PET100 (Protein PET100 homolog, mitochondrial) in Homo sapiens [P0DJ07]

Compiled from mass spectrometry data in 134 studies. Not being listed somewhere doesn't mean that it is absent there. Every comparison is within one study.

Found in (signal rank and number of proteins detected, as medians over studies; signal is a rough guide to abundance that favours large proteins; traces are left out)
- T-REx-293 cells | no. 1700 of 8900 (1 study)
- heart left ventricle | no. 1800 of 5500 (3 studies, 1600 to 3300)
- left ventricle | no. 2100 of 4700 (4 studies, 1800 to 2400)
- 22Rv1 cells | no. 2300 of 5400 (2 studies, 1100 to 3400)
- right atrium | no. 2200 of 5300 (1 study)
- lung tumor | no. 2600 of 6800 (2 studies)
- cholangiocytes | no. 2800 of 7500 (1 study)
- microglia | no. 2800 of 7200 (1 study)
- Huh7 cells | no. 3200 of 9000 (4 studies, 1300 to 6000)
- NCI-H1975 cells | no. 3000 of 7900 (1 study)
- PC-3 cells | no. 2900 of 7000 (2 studies, 2500 to 3300)
- right atrial appendage | no. 2200 of 3900 (1 study)
- neural stem cells | no. 3200 of 8400 (2 studies, 2900 to 3600)
- left atrium | no. 2600 of 5300 (1 study)
- cardiac organoids | no. 2200 of 3700 (1 study)
- leukemic stem/progenitor cells | no. 3300 of 7800 (1 study)
- iPSC-derived microglia | no. 2600 of 4800 (2 studies, 1300 to 3900)
- pancreatic cancer cells | no. 3000 of 6300 (1 study)
- jejunal enterocytes | no. 3000 of 6200 (1 study)
- CD4+ T cells | no. 3400 of 7700 (1 study)
- jejunal enteroids | no. 3200 of 6700 (1 study)
- OPM-2 cells | no. 3600 of 8100 (1 study)
- jejunal mucosa | no. 3300 of 6400 (1 study)
- craniopharyngioma | no. 3000 of 5300 (1 study)
- neural progenitor cells | no. 3600 of 7500 (2 studies, 2500 to 4700)
- mobilized peripheral blood CD34+ cells | no. 3800 of 8300 (1 study)
- HEK293 Flp-In cells | no. 3900 of 8400 (1 study)
- liver sinusoidal endothelial cells | no. 3500 of 6800 (1 study)
- hepatocytes | no. 3000 of 5100 (3 studies, 2000 to 3400)
- iPSC-derived cardiomyocytes | no. 4500 of 11000 (1 study)
- NCI-H2030 cells | no. 3900 of 7900 (1 study)
- A549 cells | no. 4000 of 8500 (2 studies, 3200 to 4900)
- HT-1080 cells | no. 3100 of 5000 (1 study)
- hepatic stellate cells | no. 3600 of 6400 (1 study)
- HEK293T cells | no. 4400 of 9800 (2 studies, 2200 to 6700)
- TT cells | no. 4100 of 8100 (1 study)
- BLM cells | no. 4000 of 7700 (1 study)
- HT-29 cells | no. 4400 of 9100 (3 studies, 3900 to 5400)
- primary hepatocytes | no. 3400 of 5400 (2 studies, 3200 to 3600)
- T cells | no. 3400 of 5400 (1 study)
- HCT116 cells | no. 3700 of 6300 (6 studies, 2600 to 4900)
- RC-K8 cells | no. 4200 of 7800 (1 study)
- RKO cells | no. 4000 of 7000 (1 study)
- colon cancer cells | no. 3700 of 6100 (1 study)
- SK-MEL-147 cells | no. 4300 of 8000 (1 study)
- colorectal tumor | no. 4800 of 10000 (1 study)
- MCF7 cells | no. 4000 of 7000 (4 studies, 2900 to 4500)
- valve interstitial cells | no. 4200 of 7600 (1 study)
- K562 cells | no. 4000 of 7000 (4 studies, 2700 to 4500)
- SW480 cells | no. 4500 of 8800 (2 studies, 4100 to 5000)
- DAOY cells | no. 4100 of 7000 (1 study)
- U937 cells | no. 4200 of 7300 (1 study)
- LP-1 cells | no. 4400 of 8100 (1 study)
- A673 cells | no. 3900 of 6300 (1 study)
- cultured cancer cells | no. 4500 of 8300 (1 study)
- LNCaP AI cells | no. 4100 of 6700 (1 study)
- MDA-MB-468 cells | no. 5200 of 11000 (1 study)
- Ramos cells | no. 4200 of 6800 (1 study)
- HepG2 cells | no. 4700 of 8200 (4 studies, 3200 to 5200)
- U1 cells (Homo sapiens with Human immunodeficiency virus 1) | no. 4100 of 6400 (1 study)
- HEK293 cells | no. 4500 of 7500 (11 studies, middle half 3600 to 4800)
- DLD-1 cells | no. 5100 of 9300 (2 studies, 4700 to 5500)
- induced pluripotent stem cells | no. 4700 of 7900 (4 studies, 4400 to 6400)
- induced neurons | no. 4700 of 7800 (2 studies, 2900 to 6500)
- A549-hACE2 cells | no. 4400 of 6700 (1 study)
- kidney cortex | no. 4300 of 6200 (1 study)
- embryoid bodies | no. 4700 of 7200 (1 study)
- A549-hACE2 cells (Homo sapiens with Severe acute respiratory syndrome coronavirus 2) | no. 4500 of 6700 (1 study)
- HaCaT cells (Homo sapiens with Human alphaherpesvirus 1) | no. 4500 of 6600 (1 study)
- T47D cells | no. 4600 of 6900 (1 study)
- A375 cells | no. 4600 of 6800 (3 studies, 3200 to 4800)
- mesenchymal stem cells | no. 4600 of 6800 (1 study)
- U2OS cells | no. 4800 of 7200 (4 studies, 2100 to 5800)
- iPSC-derived neuronal cells | no. 5000 of 7600 (1 study)
- PSN1 cells | no. 5400 of 8900 (1 study)
- PANC-1 cells | no. 5100 of 7800 (1 study)
- MDA-MB-231 cells | no. 5200 of 8200 (4 studies, 3900 to 6000)
- MM.1S cells | no. 5100 of 7600 (2 studies, 4500 to 5700)
- A2780 cells | no. 5000 of 7300 (1 study)
- LS180 cells | no. 6200 of 11000 (1 study)
- iPSC-derived retinal pigment epithelium | no. 5200 of 7600 (1 study)
- embryonic stem cells | no. 5700 of 9000 (3 studies, 4800 to 6100)
- LNCaP cells | no. 5700 of 8800 (1 study)
- SK-MEL-28 cells | no. 6400 of 11000 (1 study)
- endothelial colony forming cells | no. 5700 of 8300 (1 study)
- SU.86.86 cells | no. 5500 of 7900 (1 study)
- SH-SY5Y cells | no. 6000 of 9400 (3 studies, 3400 to 6200)
- 1321N1 cells | no. 7500 of 11000 (1 study)

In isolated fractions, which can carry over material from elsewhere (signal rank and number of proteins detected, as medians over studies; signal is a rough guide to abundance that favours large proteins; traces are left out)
- U2OS cells, mitochondria-enriched membranes | no. 690 of 3900 (1 study)
- HEK293T cells, mitochondria | no. 620 of 2900 (1 study)
- NLF cells, plasma membrane | no. 930 of 4300 (1 study)

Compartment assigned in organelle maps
- mitochondrion | NCI-H1568 cells, NCI-H1975 cells

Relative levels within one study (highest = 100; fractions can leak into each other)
- SH-4 cells 100, SK-MEL-1 cells 98, SK-MEL-3 cells 90, G-361 cells 70, down to A375 cells 39
- KARPAS-45 cells 100, CCRF-HSB-2 cells 77, SUP-B15 cells 75, P12-ICHIKAWA cells 72, down to COG-LL-394h cells 27
- TT cells 100, SU.86.86 cells 31, KYSE-270 cells 21, COR-L24 cells 11
- Huh7 cells 100, HepG2 cells 77, SNU-182 cells 64, Hep3B cells 59, down to HLE cells 26
- MCF7 cells 100, NCI-H1975 cells 87, NCI-H2030 cells 57, K562 cells 56, down to A431 cells 30
- Huh7 cells 100, HepG2 cells 77, SNU-182 cells 64, Hep3B cells 58, down to HLE cells 26
- fractions of MDA-MB-231 cells: motile vesicles 100, blebbisomes 63, large extracellular vesicles 14

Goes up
- 22Rv1 prostate cancer cells vs benign RWPE-1 cells, both in MEM — human 22Rv1 prostate cancer cells vs human RWPE-1 benign prostate epithelial cells — 2.1x (n=3)
- influenza A virus infection (18 h) vs mock — human A549 cells — 1.7x (n=3)
- 0.3 µM Compound X (18 h) vs DMSO vehicle — primary human intrahepatic cholangiocytes grown in culture — 1.6x (n=3)
- induced hepatocytes vs iPSCs, both control — induced hepatocytes differentiated from human iPSCs in culture vs human induced pluripotent stem cells — 2.1x (n=5)
- chronic BRAF-inhibitor resistant vs parental, both DMSO-treated — human K029A melanoma cells — 1.6x (n=3)
- 500 nM brequinar (7 days) vs DMSO — human PaTu-8902 pancreatic cancer cells — 1.5x (n=3)
- 5 uM brequinar (24 h) vs DMSO — human PaTu-8988T pancreatic cancer cells — 1.4x (n=3)
- FT671 vs DMSO, undifferentiated — human SH-SY5Y neuroblastoma cells — 1.7x (n=3)
- long-term endurance training vs untrained, in men — vastus lateralis skeletal muscle of adult men — 1.4x (n=9)

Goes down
- GTPBP8 knockout vs wild type — mitochondria isolated from human HEK293 cells — 3.1x (n=3)
- diclofenac vs DMSO vehicle — human HepG2 hepatoma cells — 2.6x (n=3)
- Torin2 (24 h) vs DMSO — human HMC3 microglial cells — 2.1x (n=3)
- serum starvation (0.01% FBS, 1 day) vs complete medium — proliferative early-passage human IMR90 lung fibroblasts — 2.7x (n=3)
- day 1 vs day 0 of neuronal differentiation — H9 human embryonic stem cells differentiating into induced neurons by NGN2 induction — 1.3x (n=2)
- day 2 vs day 0 of neuronal differentiation — H9 human embryonic stem cells differentiating into induced neurons by NGN2 induction — 1.4x (n=2)
- day 4 vs day 0 of neuronal differentiation — H9 human embryonic stem cells differentiating into induced neurons by NGN2 induction — 1.3x (n=2)
- day 6 vs day 0 of neuronal differentiation — H9 human embryonic stem cells differentiating into induced neurons by NGN2 induction — 1.4x (n=2)
- day 7 of neuronal differentiation vs undifferentiated iPSCs — human KOLF2.1J iPSCs differentiated into neurons in culture — 1.7x (n=5)
- day 10 of neuronal differentiation vs undifferentiated iPSCs — human KOLF2.1J iPSCs differentiated into neurons in culture — 1.8x (n=5)
- day 14 of neuronal differentiation vs undifferentiated iPSCs — human KOLF2.1J iPSCs differentiated into neurons in culture — 1.9x (n=5)
- day 21 of neuronal differentiation vs undifferentiated iPSCs — human KOLF2.1J iPSCs differentiated into neurons in culture — 1.6x (n=5)
- day 28 of neuronal differentiation vs undifferentiated iPSCs — human KOLF2.1J iPSCs differentiated into neurons in culture — quantified only in day 0 (n=5)
- pitavastatin plus GGPP vs pitavastatin alone, in BRAF-inhibitor resistant cells — human K029A melanoma cells — 1.4x (n=3)
- E14 (1 µM, 18 h) vs DMSO — human MM.1S multiple myeloma cells — 4.2x (n=4)
- β-boswellic acid (50 µM, 48 h) vs untreated — human PC-3 prostate cancer cells — 2.2x (n=3)
- day 8 vs day 0 of neuronal induction, 2D culture — human ReNcell neural stem cells differentiated into neurons — 1.4x (n=2)
- day 18 vs day 0 of neuronal induction, 2D culture — human ReNcell neural stem cells differentiated into neurons — 1.4x (n=2)
- day 8 vs day 0 of neuronal induction, 3D culture — human ReNcell neural stem cells differentiated into neurons — 1.8x (n=2)
- day 18 vs day 0 of neuronal induction, 3D culture — human ReNcell neural stem cells differentiated into neurons — 1.9x (n=2)
- palbociclib 6 days vs 2 days — human RPE1 cells arrested in G1 with palbociclib — 1.6x (n=3)
- SW620 vs SW480 cells — human SW620 colorectal adenocarcinoma cells vs human SW480 colorectal adenocarcinoma cells — 1.4x (n=3)

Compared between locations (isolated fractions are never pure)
- membrane/organelle fraction vs cytosol, resting cells — Homo sapiens CD4+ T cells — 11x higher (n=3)
- MoVes vs small EVs — extracellular vesicles from human MDA-MB-231 breast cancer cells — quantified only in MoVes (n=3)
- PC3 vs 22RV1 cells, both vehicle controls in full medium — Homo sapiens — 3.3x lower (n=2)

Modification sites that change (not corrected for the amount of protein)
- K54 ubiquitination (GlyGly-Lys) (P0DJ07): SARS-CoV-2 infection (24 h) vs mock — human A549-ACE2 cells — 2.6x lower (n=4)